**Dephospho-CoA**

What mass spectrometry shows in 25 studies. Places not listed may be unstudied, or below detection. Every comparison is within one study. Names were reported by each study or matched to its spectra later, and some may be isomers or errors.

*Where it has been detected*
right ventricle (Rattus norvegicus)  2 studies
cultured cells (Saccharomyces cerevisiae)  2 studies
skeletal muscle (Bos taurus)  1 study
MDCK cells (Canis lupus familiaris)  1 study
keratinocytes (Homo sapiens)  1 study
pluripotent stem cells (Homo sapiens)  1 study
induced neurons (Homo sapiens)  1 study
liver (Homo sapiens)  1 study
MIA PaCa-2 cells (Homo sapiens)  1 study
brain (Mus musculus)  1 study
hindbrain (Mus musculus)  1 study
lung (Mus musculus)  1 study
stress erythroid progenitors (Mus musculus)  1 study
hematopoietic stem and progenitor cells (Mus musculus)  1 study
liver (Mus musculus)  1 study
spleen B cells (Mus musculus)  1 study
cultured kidney cells (Mus musculus)  1 study
heart (Mus musculus)  1 study
colon mucosa (Mus musculus)  1 study
extensor digitorum longus muscle (Mus musculus)  1 study
soleus muscle (Mus musculus)  1 study
liver (Rattus norvegicus)  1 study
hippocampus (Rattus norvegicus)  1 study

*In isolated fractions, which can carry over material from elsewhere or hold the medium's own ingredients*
cardiac fibroblasts, culture medium (Homo sapiens)  1 study

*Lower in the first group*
biofilms of Escherichia coli grown for 72 h in CFA medium | 0.15% MgSO4 vs 0.01% MgSO4 | 2.1× (n=5)
biofilms of Escherichia coli grown for 72 h in CFA medium | 0.25% MgSO4 vs 0.01% MgSO4 | 3× (n=5)
biofilms of Escherichia coli grown for 72 h in CFA medium | 0.40% MgSO4 vs 0.01% MgSO4 | 2.6× (n=5)
biofilms of Escherichia coli grown for 72 h in CFA medium | 0.50% MgSO4 vs 0.01% MgSO4 | 2.9× (n=5)
met6 knockout Saccharomyces cerevisiae CEN.PK cells | 2 h methionine removal vs 0 h (methionine-supplemented) | 1.9× (n=3)
met6 knockout Saccharomyces cerevisiae CEN.PK cells | 15 h methionine removal vs 0 h (methionine-supplemented) | 4.4× (n=3)
liver of mice | chronic 5% CCl4 vs olive oil control | 2× (n=6)
liver of mice | chronic 10% CCl4 vs olive oil control | 1.7× (n=6)
liver of mice | acute 1% CCl4 vs olive oil control | 4.2× (n=6)
liver of mice | acute 5% CCl4 vs olive oil control | 4.6× (n=6)